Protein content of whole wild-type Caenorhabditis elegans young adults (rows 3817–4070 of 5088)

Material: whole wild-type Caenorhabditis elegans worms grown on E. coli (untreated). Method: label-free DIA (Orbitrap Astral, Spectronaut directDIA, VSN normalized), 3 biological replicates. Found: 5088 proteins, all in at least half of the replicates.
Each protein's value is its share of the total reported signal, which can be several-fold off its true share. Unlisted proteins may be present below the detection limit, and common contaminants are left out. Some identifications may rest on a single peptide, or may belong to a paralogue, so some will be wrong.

| symbol | protein name | share (ppm) | found in |
| --- | --- | --- | --- |
| tasp-1 | TASPase homolog | 17 | 3/3 |
| CELE_Y66D12A.16 | Spen family transcriptional repressor | 17 | 3/3 |
| mans-1 | alpha-1,2-Mannosidase | 17 | 3/3 |
| sup-35 | C2H2-type domain-containing protein | 17 | 3/3 |
| tag-280 | Transmembrane protein | 17 | 3/3 |
| drd-5 | Dietary restriction down regulated | 17 | 3/3 |
| CELE_H20J04.4 | RNA helicase | 17 | 3/3 |
| sdz-8 | C-factor | 17 | 3/3 |
| CELE_R04F11.3 | DNA polymerase delta subunit 3 | 17 | 3/3 |
| otub-3 | OTU domain-containing protein | 17 | 3/3 |
| ric-4 | Synaptosomal-associated protein | 17 | 3/3 |
| fitm-2 | Acyl-coenzyme A diphosphatase FITM2 | 17 | 3/3 |
| elpc-3 | Elongator complex protein 3 | 17 | 3/3 |
| unc-97 | LIM domain-containing protein unc-97 | 17 | 3/3 |
| lys-7 | Lysozyme-like protein 7 | 17 | 3/3 |
| twk-18 | TWiK family of potassium channels protein 18 | 17 | 3/3 |
| CELE_Y65B4A.8 | Cytidyltransferase-like domain-containing protein | 17 | 3/3 |
| psd-1 | Phosphatidylserine decarboxylase proenzyme, mitochondrial | 17 | 3/3 |
| C25H3.14 | Thioesterase domain-containing protein | 17 | 3/3 |
| bbln-1 | Bublin coiled-coil protein | 17 | 3/3 |
| CELE_ZK742.4 | NADH:flavin oxidoreductase/NADH oxidase N-terminal domain-containing protein | 17 | 3/3 |
| CELE_R09F10.8 | DOMON domain-containing protein | 17 | 3/3 |
| gbf-1 | Golgi-specific brefeldin A-resistance guanine nucleotide exchange factor 1 homolog | 17 | 3/3 |
| pro-1 | Pre-rRNA-processing protein pro-1 | 17 | 3/3 |
| CELE_Y54G2A.41 | BMERB domain-containing protein | 17 | 3/3 |
| nrd-1 | CID domain-containing protein | 17 | 3/3 |
| cids-2 | CID domain-containing protein | 17 | 3/3 |
| smg-9 | Nonsense-mediated mRNA decay factor SMG9 | 17 | 3/3 |
| xnp-1 | Transcriptional regulator ATRX homolog | 17 | 3/3 |
| ZC412.3 | Uncharacterized protein ZC412.3 | 17 | 3/3 |
| drh-3 | Helicase ATP-binding domain-containing protein | 17 | 3/3 |
| C36B7.6 | Cleft lip and palate transmembrane protein 1 homolog | 17 | 3/3 |
| oxa-1 | Membrane insertase YidC/Oxa/ALB C-terminal domain-containing protein | 17 | 3/3 |
| lpr-4 | LiPocalin-Related protein | 17 | 3/3 |
| hlh-30 | Helix-loop-helix protein 30 | 17 | 3/3 |
| rsbp-1 | Abi_C domain-containing protein | 17 | 3/3 |
| cyp-33c8 | CYtochrome P450 family | 17 | 2/3 |
| CELE_K09E9.3 | Transcription initiation factor TFIID subunit 5 | 17 | 3/3 |
| sec-8 | Exocyst complex component 4 | 17 | 3/3 |
| CELE_Y87G2A.1 | Uncharacterized protein | 17 | 3/3 |
| clec-62 | VWFA domain-containing protein | 17 | 3/3 |
| CELE_W04B5.5 | non-specific serine/threonine protein kinase | 17 | 3/3 |
| mif-1 | L-dopachrome isomerase | 17 | 3/3 |
| hpo-27 | Maestro heat-like repeat-containing protein family member 1 homolog | 17 | 3/3 |
| C09G9.1 | Rhomboid domain-containing protein | 17 | 3/3 |
| pqn-73 | Prion-like-(Q/N-rich)-domain-bearing protein | 17 | 3/3 |
| CELE_F52B5.3 | RNA helicase | 17 | 3/3 |
| rbg-2 | Rab3 GTPase-activating protein regulatory subunit | 17 | 3/3 |
| F10D7.3 | Uncharacterized monothiol glutaredoxin F10D7.3 | 17 | 3/3 |
| CELE_R166.2 | Cleft lip and palate transmembrane protein 1 homolog | 17 | 3/3 |
| vti-1 | t-SNARE coiled-coil homology domain-containing protein | 17 | 3/3 |
| row-1 | C2H2-type domain-containing protein | 17 | 2/3 |
| nmat-2 | Nicotinamide/nicotinic acid mononucleotide adenylyltransferase 2 | 17 | 3/3 |
| hpo-15 | Amine oxidase domain-containing protein | 17 | 3/3 |
| CELE_Y38C1AA.7 | DUF7087 domain-containing protein | 17 | 3/3 |
| pezo-1 | Piezo-type mechanosensitive ion channel component 1 | 17 | 3/3 |
| aap-1 | Phosphoinositide 3-kinase adapter subunit | 17 | 3/3 |
| ctsa-4.2 | Carboxypeptidase | 17 | 3/3 |
| egg-4/egg-5 | Inactive protein-tyrosine phosphatase egg-4 | 17 | 3/3 |
| pqn-39 | PCI domain-containing protein | 17 | 3/3 |
| CELE_F52E4.5 | Fucose-specific lectin | 17 | 3/3 |
| F23B12.7 | Uncharacterized protein F23B12.7 | 17 | 3/3 |
| chil-10 | Chitinase domain-containing protein 1 | 17 | 3/3 |
| ath-1 | palmitoyl-protein hydrolase | 17 | 3/3 |
| mrp-3 | ABC transmembrane type-1 domain-containing protein | 17 | 3/3 |
| CELE_W03D8.8 | BAAT/acyl-CoA thioester hydrolase protein | 17 | 3/3 |
| usp-46 | Ubiquitin carboxyl-terminal hydrolase 46 | 17 | 3/3 |
| npp-3 | Nuclear Pore complex Protein | 17 | 3/3 |
| apd-3 | AP-3 complex subunit delta | 17 | 3/3 |
| CELE_Y45G5AM.7 | Cilia- and flagella-associated protein 157 | 17 | 3/3 |
| rga-8 | Rho-GAP domain-containing protein | 17 | 3/3 |
| ndx-3 | Nudix hydrolase 3 | 17 | 3/3 |
| nxnr-1 | protein-disulfide reductase | 17 | 3/3 |
| CELE_T23G7.3 | G-patch domain-containing protein | 17 | 3/3 |
| mrpl-2 | Ribosomal protein L2 C-terminal domain-containing protein | 17 | 3/3 |
| cacn-1 | Splicing factor Cactin | 17 | 3/3 |
| qui-1 | Protein qui-1 | 17 | 3/3 |
| scav-3 | Sensory neuron membrane protein 2 | 17 | 3/3 |
| CELE_F33G12.7 | Uncharacterized protein | 17 | 3/3 |
| pis-1 | BRCT domain-containing protein | 17 | 3/3 |
| unc-61 | Septin-type G domain-containing protein | 17 | 3/3 |
| C55A6.7 | DeHydrogenases, Short chain | 17 | 3/3 |
| C06H5.6 | Major facilitator superfamily (MFS) profile domain-containing protein | 17 | 3/3 |
| CELE_F42G10.1 | Peptidase_M13 domain-containing protein | 16 | 3/3 |
| tdpt-1 | 5'-tyrosyl-DNA phosphodiesterase | 16 | 3/3 |
| lin-15B | Protein lin-15B | 16 | 3/3 |
| pigt-1 | Phosphatidylinositol glycan, class T | 16 | 3/3 |
| trpp-1 | Trafficking protein particle complex subunit | 16 | 3/3 |
| lin-33 | Ras-associating domain-containing protein | 16 | 3/3 |
| hxk-1 | Phosphotransferase | 16 | 3/3 |
| fre-1 | NADPH-dependent diflavin oxidoreductase 1 | 16 | 3/3 |
| usp-48 | Ubiquitin carboxyl-terminal hydrolase usp-48 | 16 | 3/3 |
| cogc-4 | Conserved oligomeric Golgi complex subunit 4 | 16 | 3/3 |
| tat-1 | Phospholipid-transporting ATPase tat-1 | 16 | 3/3 |
| glh-3 | ATP-dependent RNA helicase glh-3 | 16 | 3/3 |
| obr-1 | Oxysterol-binding protein | 16 | 3/3 |
| hpl-1 | Chromobox protein homolog hpl-1 | 16 | 3/3 |
| nish-1 | PX domain-containing protein | 16 | 3/3 |
| sor-1 | Sop-2-related protein 1 | 16 | 3/3 |
| smc-5 | Structural maintenance of chromosomes protein 5 | 16 | 3/3 |
| CELE_ZK973.1 | S1 motif domain-containing protein | 16 | 3/3 |
| lin-54 | Protein lin-54 | 16 | 3/3 |
| CELE_Y41D4A.6 | Glutamyl-tRNA(Gln) amidotransferase subunit A, mitochondrial | 16 | 3/3 |
| T26G10.1 | Putative ATP-dependent RNA helicase T26G10.1 | 16 | 3/3 |
| rbm-42 | RNA-binding protein 42 | 16 | 3/3 |
| selt-1.1 | Thioredoxin reductase-like selenoprotein T homolog selt-1.1 | 16 | 3/3 |
| tbp-1 | TATA-box-binding protein | 16 | 3/3 |
| obr-3 | PH domain-containing protein | 16 | 3/3 |
| pri-1 | DNA primase small subunit | 16 | 3/3 |
| ipp-5 | Probable type I inositol 1,4,5-trisphosphate 5-phosphatase | 16 | 3/3 |
| cest-5.2 | Carboxylesterase type B domain-containing protein | 16 | 3/3 |
| CELE_T23G11.4 | Hepatocellular carcinoma-associated antigen 59 | 16 | 3/3 |
| CELE_F55A12.5 | Telomere_reg-2 domain-containing protein | 16 | 3/3 |
| ntl-2 | NOT2/NOT3/NOT5 C-terminal domain-containing protein | 16 | 3/3 |
| CELE_F54C9.3 | Ovule protein | 16 | 3/3 |
| smu-2 | Smu-2 suppressor of mec-8 and unc-52 protein | 16 | 3/3 |
| ttr-32 | Transthyretin-like family protein | 16 | 3/3 |
| CELE_T19B4.5 | Uncharacterized protein | 16 | 3/3 |
| CELE_D1086.12 | DUF19 domain-containing protein | 16 | 3/3 |
| vps-34 | Phosphatidylinositol 3-kinase catalytic subunit type 3 | 16 | 3/3 |
| mau-2 | Maternal uncoordinated protein 2 | 16 | 3/3 |
| cpin-1 | Amidohydrolase-related domain-containing protein | 16 | 3/3 |
| skr-16 | Skp1-related protein | 16 | 3/3 |
| prx-1 | Peroxisomal ATPase PEX1 | 16 | 3/3 |
| gsto-1 | Glutathione transferase omega-1 | 16 | 3/3 |
| chn-1 | E3 ubiquitin-protein ligase CHIP | 16 | 3/3 |
| CELE_R07E5.7 | Uncharacterized protein | 16 | 3/3 |
| CELE_Y48G10A.2 | E3 ubiquitin-protein ligase UBR7 | 16 | 3/3 |
| tlk-1 | Serine/threonine-protein kinase tousled-like 1 | 16 | 3/3 |
| rap-1 | Ras-related protein Rap-1 | 16 | 3/3 |
| ceh-38 | Homeobox protein ceh-38 | 16 | 3/3 |
| fbxc-51 | F-box C protein | 16 | 3/3 |
| etr-1 | RRM domain-containing protein | 16 | 3/3 |
| F09G2.8 | Probable phospholipase D F09G2.8 | 16 | 3/3 |
| CELE_F47B7.2 | Sulfhydryl oxidase | 16 | 3/3 |
| tre-3 | Trehalase | 16 | 3/3 |
| Y67D2.5 | N-acetyltransferase 9-like protein | 16 | 3/3 |
| CELE_Y71H2B.5 | Aminotran_5 domain-containing protein | 16 | 3/3 |
| ech-8 | Enoyl-CoA Hydratase | 16 | 3/3 |
| ogt-1 | UDP-N-acetylglucosamine--peptide N-acetylglucosaminyltransferase | 16 | 3/3 |
| map-1 | Methionine aminopeptidase | 16 | 3/3 |
| cup-2 | Derlin-1 | 16 | 3/3 |
| EEED8.3 | Uncharacterized protein EEED8.3 | 16 | 3/3 |
| asd-1 | RNA-binding protein ASD-1 | 16 | 3/3 |
| C53D5.5 | Gamma-glutamyltranspeptidase 1 | 16 | 3/3 |
| ztf-4 | RRM domain-containing protein | 16 | 3/3 |
| alg-2 | Protein argonaute-2 | 16 | 3/3 |
| C26G2.2 | Hyphal_reg_CWP domain-containing protein | 16 | 2/3 |
| CELE_K11H12.4 | CUB_2 domain-containing protein | 16 | 3/3 |
| exoc-7 | Exocyst complex component 7 | 16 | 3/3 |
| dcr-1 | Endoribonuclease dcr-1 | 16 | 3/3 |
| CELE_Y23H5B.5 | U3 small nucleolar RNA-associated protein 15 homolog | 16 | 3/3 |
| CELE_Y4C6B.7 | Activin_recp domain-containing protein | 16 | 2/3 |
| ndx-7 | Putative nudix hydrolase 7 | 16 | 3/3 |
| wac-1.1 | WW domain-containing protein | 16 | 3/3 |
| dus-2 | DRBM domain-containing protein | 16 | 3/3 |
| CELE_F56A11.5 | MOSC domain-containing protein | 16 | 3/3 |
| egl-8 | 1-phosphatidylinositol 4,5-bisphosphate phosphodiesterase beta egl-8 | 16 | 3/3 |
| clec-150 | C-type lectin domain-containing protein | 16 | 3/3 |
| C56C10.9 | 45 kDa calcium-binding protein | 16 | 3/3 |
| ulp-1 | Sentrin-specific protease | 16 | 3/3 |
| spl-3 | Sphingosine Phosphate Lyase | 16 | 3/3 |
| natc-1 | Protein MAK10 homolog | 16 | 3/3 |
| ubc-16 | Ubiquitin-conjugating enzyme E2 W | 16 | 3/3 |
| syp-2 | Biogenesis of lysosome-related organelles complex 1 subunit 1 | 16 | 3/3 |
| CELE_F33E11.3 | Protein phosphatase 1 regulatory subunit 21 N-terminal domain-containing protein | 16 | 3/3 |
| CELE_ZK154.1 | Apple domain-containing protein | 16 | 3/3 |
| igcm-3 | Ig-like domain-containing protein | 16 | 3/3 |
| pqn-80 | Hpc2-related domain-containing protein | 16 | 3/3 |
| laat-1 | Lysosomal amino acid transporter 1 | 16 | 3/3 |
| gldr-2 | PAP-associated domain-containing protein | 16 | 3/3 |
| lin-66 | GATA-type domain-containing protein | 16 | 3/3 |
| CELE_Y49E10.18 | Fungal lipase-like domain-containing protein | 16 | 3/3 |
| mpc-1 | Probable mitochondrial pyruvate carrier 1 | 16 | 3/3 |
| imb-2 | Importin N-terminal domain-containing protein | 16 | 3/3 |
| rpap-2 | Putative RNA polymerase II subunit B1 CTD phosphatase rpap-2 | 16 | 3/3 |
| CELE_Y50D4B.1 | PB1 domain-containing protein | 16 | 3/3 |
| rcs-1 | RING-type domain-containing protein | 16 | 3/3 |
| mspn-1 | Mitochondrial sorting homolog | 16 | 3/3 |
| orc-3 | ORC_WH_C domain-containing protein | 16 | 3/3 |
| algn-5 | dolichyl-phosphate beta-glucosyltransferase | 16 | 3/3 |
| rnf-126 | RING-type E3 ubiquitin transferase | 16 | 3/3 |
| CELE_Y39E4B.10 | NR LBD domain-containing protein | 16 | 3/3 |
| gpb-2 | Guanine nucleotide-binding protein subunit beta-2 | 16 | 3/3 |
| ssp-34 | Sperm-specific class P protein 34 | 16 | 3/3 |
| pri-2 | DNA primase large subunit | 15 | 3/3 |
| mogs-1 | Mannosyl-oligosaccharide glucosidase | 15 | 3/3 |
| Y18D10A.3 | NAD(P)H-hydrate epimerase | 15 | 3/3 |
| ric-8 | Chaperone ric-8 | 15 | 3/3 |
| arr-1 | Beta-arrestin arr-1 | 15 | 3/3 |
| rad-54.l2 | Helicase ARIP4 | 15 | 3/3 |
| gna-1 | Glucosamine 6-phosphate N-acetyltransferase | 15 | 3/3 |
| osm-10 | Major sperm protein | 15 | 3/3 |
| swan-1 | WD_REPEATS_REGION domain-containing protein | 15 | 3/3 |
| rexd-1 | Minor tail protein | 15 | 3/3 |
| F45G2.10 | MIP18 family protein F45G2.10 | 15 | 3/3 |
| C47G2.3 | Mitochondrial import inner membrane translocase subunit tim-22 | 15 | 3/3 |
| CELE_T24H10.4 | Transmembrane protein 53 | 15 | 3/3 |
| ZK370.4 | Patatin-like phospholipase domain-containing protein ZK370.4 | 15 | 3/3 |
| acs-2 | AMP-binding domain-containing protein | 15 | 3/3 |
| mdmh-35 | Uncharacterized protein mdmh-35 | 15 | 3/3 |
| cdc-48.3 | ATPase family protein 2 homolog | 15 | 3/3 |
| acs-7 | Acyl-CoA synthetase 7 | 15 | 2/3 |
| ttr-54 | Transthyretin-like family protein | 15 | 3/3 |
| CELE_F59C12.3 | Angiomotin_C domain-containing protein | 15 | 3/3 |
| CELE_F25B4.7 | ADP/ATP translocase | 15 | 3/3 |
| vrk-1 | Serine/threonine-protein kinase VRK1 | 15 | 3/3 |
| crn-4 | 3'-5' exonuclease crn-4 | 15 | 3/3 |
| ints-9 | Beta-Casp domain-containing protein | 15 | 3/3 |
| cel-1 | mRNA-capping enzyme | 15 | 3/3 |
| sptl-2 | Serine palmitoyltransferase 2 | 15 | 3/3 |
| CELE_T24B8.4 | WH2 domain-containing protein | 15 | 3/3 |
| num-1 | Numb-related protein 1 | 15 | 3/3 |
| sir-2.4 | NAD-dependent protein deacetylase sir-2.4 | 15 | 3/3 |
| dnj-28 | J domain-containing protein | 15 | 3/3 |
| rig-4 | Protein sidekick homolog | 15 | 3/3 |
| kbp-5 | KNL (Kinetochore null) Binding Protein | 15 | 3/3 |
| mdt-20 | Mediator of RNA polymerase II transcription subunit 20 | 15 | 3/3 |
| uda-1 | Nucleoside-diphosphatase uda-1 | 15 | 3/3 |
| snrp-40.2 | WD_REPEATS_REGION domain-containing protein | 15 | 3/3 |
| htp-3 | HORMA domain-containing protein | 15 | 3/3 |
| drap-1 | Transcription factor CBF/NF-Y/archaeal histone domain-containing protein | 15 | 3/3 |
| bcs-1 | Mitochondrial chaperone BCS1 | 15 | 3/3 |
| crml-1 | CARMIL pleckstrin homology domain-containing protein | 15 | 3/3 |
| fat-4 | Delta(5) fatty acid desaturase fat-4 | 15 | 3/3 |
| gldi-9 | Actin interacting protein 3-like C-terminal domain-containing protein | 15 | 3/3 |
| met-2 | Histone-lysine N-methyltransferase met-2 | 15 | 3/3 |
| cla-1 | Protein clarinet | 15 | 3/3 |
| T19C3.5 | Uncharacterized protein T19C3.5 | 15 | 3/3 |
| CELE_T10H9.8 | EF-hand domain-containing protein | 15 | 3/3 |
| simr-1 | Protein simr-1 | 15 | 3/3 |
| hbs-1 | Tr-type G domain-containing protein | 15 | 3/3 |
| E02H1.5 | Uncharacterized protein E02H1.5 | 15 | 3/3 |
| adal-1 | Adenosine deaminase-like protein | 15 | 3/3 |
| cogc-3 | Conserved oligomeric Golgi complex subunit 3 | 15 | 3/3 |
| CELE_T10E9.4 | Domain of unknown function DX domain-containing protein | 15 | 3/3 |
| nduo-4 | NADH-ubiquinone oxidoreductase chain 4 | 15 | 3/3 |
| CELE_T27A10.6 | Uncharacterized protein | 15 | 3/3 |
| CELE_F45D11.15 | B30.2/SPRY domain-containing protein | 15 | 3/3 |
| coq-1 | Decaprenyl-diphosphate synthase subunit 2 | 15 | 3/3 |
| B0041.8 | Plus3 domain-containing protein | 15 | 3/3 |
| cpsf-1 | Probable cleavage and polyadenylation specificity factor subunit 1 | 15 | 3/3 |
| arp-11 | Actin-related protein 10 | 15 | 3/3 |
| tmed-3 | GOLD domain-containing protein | 15 | 3/3 |
| CELE_F35E12.10 | CUB-like domain-containing protein | 15 | 3/3 |
| ttr-14 | Transthyretin-like family protein | 15 | 3/3 |
| CELE_F22F7.3 | Glycosyltransferase family 92 protein | 15 | 3/3 |
| enpp-1 | Ectonucleotide pyrophosphatase/phosphodiesterase C27A7.1 | 15 | 3/3 |
| CELE_ZK813.7 | Neuropeptide-Like Protein | 15 | 3/3 |
| dpy-27 | Chromosome condensation protein dpy-27 | 15 | 3/3 |
| scpl-1 | CTD small phosphatase-like protein 1 | 15 | 3/3 |
| gip-1 | Gamma-tubulin complex component | 15 | 3/3 |
| gfi-2 | ANK_REP_REGION domain-containing protein | 15 | 3/3 |
| utp-20 | DRIM domain-containing protein | 15 | 3/3 |